Proteins in the microbial pellet of pooled human saliva from healthy adults, unfractionated (rows 1–275 of 1375)

Unstimulated whole saliva was collected from healthy adults with no oral or chronic pulmonary disease and no recent antibiotics, and the samples were pooled. The pellet was cleaned up by differential centrifugation, PBS washes and a 5-µm filter, steps meant to enrich oral bacteria and reduce host material. The pooled microbial fraction was then analysed by label-free shotgun metaproteomics without isoelectric focusing fractionation. Human and bacterial proteins were identified together against a combined database.

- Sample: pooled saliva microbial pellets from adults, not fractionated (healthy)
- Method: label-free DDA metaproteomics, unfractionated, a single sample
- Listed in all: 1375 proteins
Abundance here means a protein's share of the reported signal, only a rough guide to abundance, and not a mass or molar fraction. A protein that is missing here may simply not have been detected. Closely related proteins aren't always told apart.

LTF (Lactotransferrin): 8.8%; ACTG1 (Actin, cytoplasmic 2): 6.3%; KRT4 (Keratin, type II cytoskeletal 4): 5.6%; KRT13 (Keratin, type I cytoskeletal 13): 5.6%; ELANE (Neutrophil elastase): 3.6%; KRT6A (Keratin, type II cytoskeletal 6A): 3.5%; AMY1A/AMY1C/AMY1B/… (Alpha-amylase 1A): 3.5%; ANXA1 (Annexin A1): 3.2%; MPO (Myeloperoxidase): 3.1%; A1BG (Alpha-1B-glycoprotein): 2.7%; S100A8 (Protein S100-A8): 2.5%; LYZ (Lysozyme C): 2.4%.
MUC5B (Mucin-5B): 2.2%; SLPI (Antileukoproteinase): 1.8%; CTSG (Cathepsin G): 1.8%; S100A9 (Protein S100-A9): 1.8%; H4C1 (Histone H4): 1.7%; CA6 (Carbonic anhydrase 6): 1.7%; KRT16 (Keratin, type I cytoskeletal 16): 1.6%; MUC7 (Mucin-7): 1.1%; ALB (Albumin): 1%; MYH9 (Myosin-9): 0.92%; AZU1 (Azurocidin): 0.9%; S100A12 (Protein S100-A12): 0.82%.
SEQF1907_00685 (Propionyl-CoA:succinate CoA transferase): 0.76%; ITGAM (Integrin alpha-M): 0.73%; H2AJ/H2AC11/H2AX (Histone H2A.J): 0.73%; CST1 (Cystatin-SN): 0.7%; APOA1 (Apolipoprotein A-I): 0.66%; CORO1A (Coronin-1A): 0.64%; ITGB2 (Integrin beta-2): 0.63%; HBB (Hemoglobin subunit beta): 0.59%; STOM (Stomatin): 0.59%; H3C15/H3-4/H3C1/… (Histone H3.2): 0.56%; ANXA3 (Annexin A3): 0.54%; KRT5 (Keratin, type II cytoskeletal 5): 0.46%.
SEQF2430_00673 (Glyceraldehyde-3-phosphate dehydrogenase 2): 0.46%; CST4 (Cystatin-S): 0.44%; VIM (Vimentin): 0.42%; SEQF1598_00449 (Flagellar filament 33 kDa core protein): 0.41%; GSN (Gelsolin): 0.38%; FLNA (Filamin-A): 0.37%; ACTN1 (Alpha-actinin-1): 0.36%; SEQF2149_01243 (Elongation factor Tu): 0.36%; S100A6 (Protein S100-A6): 0.36%; LCP1 (Plastin-2): 0.35%; ANXA6 (Annexin A6): 0.34%; CRNN (Cornulin): 0.34%.
S100A11 (Protein S100-A11): 0.3%; PKM (Pyruvate kinase PKM): 0.3%; KRT14 (Keratin, type I cytoskeletal 14): 0.29%; KRT19 (Keratin, type I cytoskeletal 19): 0.27%; CST5 (Cystatin-D): 0.27%; SEQF1673_01746 (Flagellar filament 31 kDa core protein): 0.27%; KRT10 (Keratin, type I cytoskeletal 10): 0.27%; PFN1 (Profilin-1): 0.25%; SFN (14-3-3 protein sigma): 0.25%; SEQF2006_00235 (Glyceraldehyde-3-phosphate dehydrogenase): 0.25%; SEQF1067_00959 (Elongation factor Tu): 0.24%; UBB/UBC (Polyubiquitin-B): 0.23%.
H1-5 (Histone H1.5): 0.21%; B2M (Beta-2-microglobulin): 0.19%; MUC5AC (Mucin-5AC): 0.19%; ANXA2 (Annexin A2): 0.19%; CSTB (Cystatin-B): 0.18%; SEQF1610_01933 (Flagellar filament 33 kDa core protein): 0.18%; P0DOX6 (Immunoglobulin mu heavy chain): 0.16%; SPRR1A (Cornifin-A): 0.15%; H1-4/H1-3/H1-1 (Histone H1.4): 0.15%; SEQF2767_00488 (Phosphoglucomutase): 0.15%; SEQF2922_00948 (Glyceraldehyde-3-phosphate dehydrogenase): 0.15%; TUBB (Tubulin beta chain): 0.15%.
GCA (Grancalcin): 0.14%; SEQF2430_00365 (Enolase): 0.14%; SEQF2752_01407 (Alanine dehydrogenase 2): 0.14%; ANXA5 (Annexin A5): 0.14%; CD59 (CD59 glycoprotein): 0.14%; CPNE3 (Copine-3): 0.13%; LCN1 (Lipocalin-1): 0.13%; FGB (Fibrinogen beta chain): 0.13%; SEQF2430_01309 (Fine tangled pili major subunit): 0.13%; SEQF2430_00863 (Phosphoenolpyruvate carboxykinase): 0.12%; ANXA4 (Annexin A4): 0.12%; SEQF1647_01677 (Fructose-bisphosphate aldolase): 0.12%.
KRT78 (Keratin, type II cytoskeletal 78): 0.12%; KRT6B (Keratin, type II cytoskeletal 6B): 0.11%; SEQF2752_00613 (Flagellar filament 31 kDa core protein): 0.11%; TSPO (Translocator protein): 0.11%; SEQF3060_01617 (Glutaconyl-CoA decarboxylase subunit gamma): 0.11%; SEQF1887_02472 (Outer membrane protein 41): 0.11%; SEQF2913_00867 (Enolase): 0.1%; ANXA11 (Annexin A11): 0.1%; PRDX1 (Peroxiredoxin-1): 0.1%; S100P (Protein S100-P): 0.1%; SEQF1039_00824 (Elongation factor Tu): 0.1%; CFL1 (Cofilin-1): 0.097%.
PRTN3 (Myeloblastin): 0.097%; SEQF2346_01874 (50S ribosomal protein L7/L12): 0.097%; CD63 (CD63 antigen): 0.097%; TLN1 (Talin-1): 0.096%; KLK10 (Kallikrein-10): 0.089%; FGG (Fibrinogen gamma chain): 0.089%; C3 (Complement C3): 0.088%; SEQF1843_01448 (Glyceraldehyde-3-phosphate dehydrogenase): 0.088%; SEQF2430_02075 (2,3-bisphosphoglycerate-dependent phosphoglycerate mutase): 0.081%; SEQF1188_05613 (Glyceraldehyde-3-phosphate dehydrogenase A): 0.079%; SEQF3096_01636 (Malate dehydrogenase): 0.079%; SEQF1914_02252 (Glyceraldehyde-3-phosphate dehydrogenase): 0.075%.
SEQF2771_00466 (Elongation factor Tu): 0.075%; RETN (Resistin): 0.073%; SEQF1165_00866 (Elongation factor Tu): 0.072%; SEQF1598_00283 (Methyl-accepting chemotaxis protein McpB): 0.071%; ENO1 (Alpha-enolase): 0.07%; MGP (Matrix Gla protein): 0.069%; ACTN4 (Alpha-actinin-4): 0.069%; LGALS7 (Galectin-7): 0.069%; LY6D (Lymphocyte antigen 6D): 0.069%; SEQF3096_00425 (50S ribosomal protein L7/L12): 0.067%; SEQF2891_01996 (Fructose-bisphosphate aldolase): 0.065%; KRT2 (Keratin, type II cytoskeletal 2 epidermal): 0.064%.
H3-7 (Histone H3-7): 0.064%; HK3 (Hexokinase-3): 0.062%; EZR (Ezrin): 0.062%; CD177 (CD177 antigen): 0.061%; SEQF1593_00938 (50S ribosomal protein L14): 0.06%; SEQF3060_00908 (S-layer protein SlpA): 0.059%; DSG3 (Desmoglein-3): 0.057%; SEQF1068_00517 (Elongation factor Tu): 0.057%; SEQF1388_01276 (30S ribosomal protein S1): 0.057%; SEQF1388_01255 (Glyceraldehyde-3-phosphate dehydrogenase 2): 0.055%; SEQF1914_00897 (Sirohydrochlorin cobaltochelatase): 0.055%; CLU (Clusterin): 0.054%.
SEQF2031_00411 (Glyceraldehyde-3-phosphate dehydrogenase): 0.053%; SEQF3096_01409 (DNA-binding protein HB1): 0.053%; SEQF3060_00026 (Malate dehydrogenase): 0.052%; LPO (Lactoperoxidase): 0.052%; TKT (Transketolase): 0.051%; SEQF2215_01082 (Elongation factor G): 0.05%; DSP (Desmoplakin): 0.049%; THBS1 (Thrombospondin-1): 0.049%; LGALS3 (Galectin-3): 0.048%; FLOT1 (Flotillin-1): 0.047%; SEQF1183_01926 (30S ribosomal protein S3): 0.047%; DYSF (Dysferlin): 0.046%.
SEQF1529_00105 (30S ribosomal protein S4): 0.046%; SEQF2408_03221 (DNA-directed RNA polymerase subunit beta): 0.046%; EEF2 (Elongation factor 2): 0.046%; VCL (Vinculin): 0.045%; KRT9 (Keratin, type I cytoskeletal 9): 0.044%; FGA (Fibrinogen alpha chain): 0.044%; SEQF3060_01901 (Enolase): 0.044%; SEQF2430_00684 (Chaperone protein DnaK): 0.043%; SEQF3060_00208 (Alkyl hydroperoxide reductase subunit C): 0.042%; HP (Haptoglobin): 0.041%; SEQF1800_00209 (50S ribosomal protein L7/L12): 0.04%; TXN (Thioredoxin): 0.038%.
SEQF2672_02646 (Glyceraldehyde-3-phosphate dehydrogenase): 0.037%; SEQF2871_00427 (30S ribosomal protein S1): 0.036%; SEQF2430_00204 (L-lactate dehydrogenase 2): 0.036%; SEQF3060_00451 (50S ribosomal protein L7/L12): 0.035%; MVP (Major vault protein): 0.035%; SEQF1388_00323 (30S ribosomal protein S7): 0.035%; PRDX6 (Peroxiredoxin-6): 0.034%; SEQF2430_00468 (Elongation factor G): 0.034%; SEQF1673_00279 (Malate dehydrogenase): 0.034%; SEQF3063_01501 (Fructose-bisphosphate aldolase): 0.034%; SERPINA1 (Alpha-1-antitrypsin): 0.034%; SEQF2430_01104 (Formate acetyltransferase 1): 0.034%.
S100A4 (Protein S100-A4): 0.033%; SERPINB5 (Serpin B5): 0.033%; SEQF3096_01720 (50S ribosomal protein L5): 0.033%; CALR (Calreticulin): 0.032%; OLFM4 (Olfactomedin-4): 0.031%; ANXA7 (Annexin A7): 0.031%; SEQF1366_00888 (DNA-binding protein HU): 0.031%; SEQF2752_00483 (Elongation factor Tu): 0.03%; KRT17 (Keratin, type I cytoskeletal 17): 0.029%; SEQF2244_00236 (S-layer protein SlpA): 0.029%; SEQF2740_00319 (Lys-gingipain HG66): 0.029%; RTN4 (Reticulon-4): 0.028%.
C4B/C4A (Complement C4-B): 0.028%; SEQF2430_01278 (Fructose-bisphosphate aldolase): 0.028%; SEQF3089_02027 (Isocitrate dehydrogenase): 0.028%; SEQF3063_02083 (Phosphoenolpyruvate carboxykinase (ATP)): 0.027%; SEQF1388_00311 (50S ribosomal protein L29): 0.027%; VTN (Vitronectin): 0.027%; SEQF2752_02042 (Fructose-bisphosphate aldolase): 0.027%; SEQF1989_01009 (Alkyl hydroperoxide reductase subunit C): 0.026%; SEQF1790_01456 (Outer membrane protein class 4): 0.026%; SEQF2555_02146 (Elongation factor Tu): 0.026%; APOB (Apolipoprotein B-100): 0.026%; GRN (Progranulin): 0.026%.
SEQF2430_01223 (Pyrophosphate--fructose 6-phosphate 1-phosphotransferase): 0.026%; SEQF2430_01908 (Fumarate hydratase class II): 0.026%; SEQF2973_02094 (hypothetical protein): 0.026%; PSAP (Prosaposin): 0.026%; CST3 (Cystatin-C): 0.026%; SEQF1967_00005 (Outer membrane porin protein 32): 0.026%; SEQF2450_00093 (50S ribosomal protein L7/L12): 0.025%; ITLN1 (Intelectin-1): 0.025%; SEQF2430_01859 (50S ribosomal protein L10): 0.025%; SEQF1924_00199 (Elongation factor Tu): 0.025%; KRT3 (Keratin, type II cytoskeletal 3): 0.025%; CALM3/CALM2/CALM1 (Calmodulin-3): 0.025%.
PLG (Plasminogen): 0.025%; SEQF2430_00482 (50S ribosomal protein L24): 0.025%; CANX (Calnexin): 0.024%; SEQF1065_00772 (TonB-dependent receptor SusC): 0.024%; SEQF3063_01474 (hypothetical protein): 0.024%; LMNB1 (Lamin-B1): 0.023%; SEQF2788_00711 (50S ribosomal protein L7/L12): 0.023%; SEQF2501_01503 (Glyceraldehyde-3-phosphate dehydrogenase): 0.023%; SEQF2675_00486 (50S ribosomal protein L17): 0.023%; SEQF2430_00486 (50S ribosomal protein L6): 0.023%; SEQF1175_00794 (putative TonB-dependent receptor): 0.023%; H1-0 (Histone H1.0): 0.023%.
LEG1 (Protein LEG1 homolog): 0.023%; SEQF1367_01887 (Phosphoglycerate kinase): 0.022%; SEQF1598_00773 (S-layer protein SlpA): 0.022%; SEQF1967_00007 (Outer membrane porin protein 32): 0.022%; SEQF2804_01155 (Ribosome hibernation promotion factor): 0.022%; SERPINB3 (Serpin B3): 0.022%; SEQF2031_01850 (Enolase): 0.021%; SEQF1598_01872 (Succinate--CoA ligase): 0.021%; SEQF1712_04037 (Prophage integrase IntA): 0.021%; SEQF3075_01378 (30S Ribosomal protein S1): 0.021%; APOD (Apolipoprotein D): 0.021%; FLOT2 (Flotillin-2): 0.021%.
KRT85 (Keratin, type II cuticular Hb5): 0.021%; SEQF2400_00686 (Elongation factor Tu): 0.021%; SEQF1616_02010 (S-layer protein SlpA): 0.021%; SEQF2913_00425 (NADP-specific glutamate dehydrogenase): 0.021%; HSP90B1 (Endoplasmin): 0.02%; SEQF2146_02050 (Enolase): 0.02%; SEQF2920_00600 (Elongation factor Tu): 0.02%; SEQF2430_01528 (hypothetical protein): 0.02%; SEQF1689_00220 (Glyceraldehyde-3-phosphate dehydrogenase A): 0.02%; SEQF1142_00310 (50S ribosomal protein L11): 0.02%; ANPEP (Aminopeptidase N): 0.02%; SEQF2739_00076 (30S ribosomal protein S3): 0.02%.
SEQF2288_02114 (50S ribosomal protein L2): 0.02%; SEQF3096_01957 (CRP-like cAMP-activated global transcriptional regulator): 0.019%; SEQF2398_00438 (50S ribosomal protein L23): 0.019%; SEQF2142_01572 (Autotransporter adhesin NhhA): 0.019%; SEQF1890_01023 (Flagellar filament 31 kDa core protein): 0.019%; KRT76 (Keratin, type II cytoskeletal 2 oral): 0.019%; SEQF2345_00219 (Ketol-acid reductoisomerase (NADP(+))): 0.019%; SEQF1907_00731 (Elongation factor Tu): 0.019%; KRT83 (Keratin, type II cuticular Hb3): 0.019%; SEQF2430_00488 (30S ribosomal protein S5): 0.019%; SEQF3063_02397 (Outer membrane protein 41): 0.019%; SEQF2450_01446 (Elongation factor Tu): 0.019%.
SEQF2031_01659 (Phosphocarrier protein HPr): 0.019%; SEQF1195_01425 (ATP synthase subunit beta 1): 0.019%; SEQF2430_01901 (Phosphoglucomutase): 0.019%; SEQF2430_00268 (Fimbrial subunit type 1): 0.019%; SEQF2742_01668 (Lys-gingipain W83): 0.019%; SEQF2430_01370 (50S ribosomal protein L25): 0.019%; SEQF2430_01792 (10 kDa chaperonin): 0.018%; SEQF2633_01479 (50S ribosomal protein L19): 0.018%; SEQF1673_01349 (Alanine dehydrogenase): 0.018%; MDK (Midkine): 0.018%; SEQF1677_02128 (NAD-specific glutamate dehydrogenase): 0.018%; SEQF2430_00674 (Phosphoglycerate kinase): 0.018%.
SEQF2633_02071 (Propionyl-CoA carboxylase beta chain): 0.018%; SEQF1860_00449 (Elongation factor Tu): 0.018%; SEQF2450_00500 (Phosphoglycerate kinase): 0.018%; SEQF2142_01967 (Elongation factor Tu): 0.017%; SEQF1388_00300 (50S ribosomal protein L15): 0.017%; SEQF1175_01204 (Major outer membrane protein P.IB): 0.017%; ZYX (Zyxin): 0.017%; CAT (Catalase): 0.017%; FCN1 (Ficolin-1): 0.017%; SEQF1160_00902 (Membrane-bound lysozyme inhibitor of C-type lysozyme): 0.017%; SEQF2197_01224 (ATP synthase subunit alpha): 0.016%.

Human proteins still dominate the top of the list despite the clean-up. These include neutrophil proteins, both the granule proteins neutrophil elastase, myeloperoxidase, cathepsin G and azurocidin and the cytosolic S100-A8/A9/A12. They also include oral mucosal keratins 4 and 13, and salivary secretory proteins such as amylase, mucins 5B and 7, cystatins and carbonic anhydrase 6. Bacterial proteins such as elongation factor Tu, glyceraldehyde-3-phosphate dehydrogenase and flagellin appear lower down, reflecting the high share of host material in oral samples. Values are each protein's share of total protein intensity, not absolute amounts.